Anaphase-promoting complex subunit 13 (ANAPC13), Homo sapiens

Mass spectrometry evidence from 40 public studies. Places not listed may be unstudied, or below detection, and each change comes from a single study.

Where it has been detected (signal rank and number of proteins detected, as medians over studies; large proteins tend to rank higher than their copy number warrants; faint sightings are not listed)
blastocyst  #1600 of 5800 (1 study)
colon organoids  #2800 of 6800 (1 study)
K562 cells  #3100 of 7000 (3 studies, 2000 to 4300)
HEK293T cells  #4000 of 7700 (4 studies, 1500 to 5700)
A375 cells  #4000 of 7400 (2 studies, 2400 to 5500)
mobilized peripheral blood CD34+ cells  #4300 of 8300 (1 study)
HEK293 cells  #4600 of 9000 (4 studies, 3300 to 5900)
induced pluripotent stem cells  #4300 of 7900 (1 study)
iPSC-derived cardiomyocytes  #4800 of 8800 (2 studies, 4000 to 5600)
RC-K8 cells  #4600 of 7800 (1 study)
leukemic stem/progenitor cells  #4600 of 7800 (1 study)
embryonic stem cells  #4400 of 7200 (1 study)
HCT116 cells  #4500 of 7100 (2 studies, 4100 to 4900)
lymphoma cell lines  #5100 of 9100 (1 study)
MCF7 cells  #4400 of 6600 (1 study)
hTERT RPE-1 cells  #5100 of 7800 (2 studies, 4600 to 5600)
MEG-01 cells  #5000 of 7400 (1 study)
1BR3-hTERT cells  #5100 of 7400 (1 study)
PANC-1 cells  #5500 of 8600 (1 study)
endothelial colony forming cells  #5700 of 8300 (1 study)

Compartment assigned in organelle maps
nucleus  NCI-H1975 cells, NCI-H2009 cells

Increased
gemcitabine (20 nM, 24 h) vs untreated [human A375 melanoma cells]: 2.1× (n=3)
MG132 (from 2 h after infection) vs no MG132, in vaccinia virus infection at 12 h [human HFFF-TERT fibroblasts]: 1.3× (n=3)
E14 (1 µM, 18 h) vs DMSO [human MM.1S multiple myeloma cells]: 1.9× (n=4)

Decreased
10-fold excess cysteine vs complete medium (24 h) [human HEK293T cells]: 1.5× (n=4)
MG132 vs DMSO in complete medium [human HEK293T cells]: 1.5× (n=4)
MG132 vs DMSO in cysteine-free medium [human HEK293T cells]: 1.5× (n=4)
PRMT6 knockout vs none, both in JMJD5 knockout cells [human HepG2 cells]: quantified only in JMJD5 KO (n=3)
day 4 of differentiation vs day 0 iPSCs [human Ff-I01 iPSCs differentiated into hepatocyte-like cells in 2D culture]: 1.9× (n=2)
day 7 of differentiation vs day 0 iPSCs [human Ff-I01 iPSCs differentiated into hepatocyte-like cells in 2D culture]: 2.7× (n=3)
day 9 of differentiation vs day 0 iPSCs [human Ff-I01 iPSCs differentiated into hepatocyte-like cells in 2D culture]: 2.7× (n=3)
day 11 of differentiation vs day 0 iPSCs [human Ff-I01 iPSCs differentiated into hepatocyte-like cells in 2D culture]: 2.4× (n=3); this study has 3 more such comparisons
LIN28A overexpression vs empty vector [human K562 cells stably transduced with a lentiviral vector]: 2.2× (n=3)
palbociclib (7 days) vs DMSO, in serum-containing medium [human MDA-MB-231 breast cancer cells]: 1.5× (n=2)
palbociclib (7 days) vs DMSO, serum-free medium for the last 24 h [human MDA-MB-231 breast cancer cells]: 1.4× (n=3)
palbociclib (7 days) vs DMSO [serum-free culture medium of human MDA-MB-231 breast cancer cells]: 1.4× (n=3)
triciribine (24 h) vs DMSO (24 h) [human P12-ICHIKAWA T-cell acute lymphoblastic leukemia cells]: 1.3× (n=4)
compound T (48 h) vs DMSO [human PC3 cells]: 2.1× (n=3)

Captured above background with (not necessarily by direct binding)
PSMC2-BirA* pull-down vs BirA* alone [streptavidin pull-downs from human HEK293T (Flp-In T-REx 293) cells with tetracycline-induced expression of the biotin ligase BirA*, grown with biotin]: 4.1× (n=4)
nucleosome pull-down vs empty beads [streptavidin-bead pull-downs from human HEK293T cell lysate]: quantified only in nucleosome (n=3)
chromatosome (unmodified H1.2) pull-down vs empty beads [streptavidin-bead pull-downs from human HEK293T cell lysate]: quantified only in chromatosome unmodified (n=3)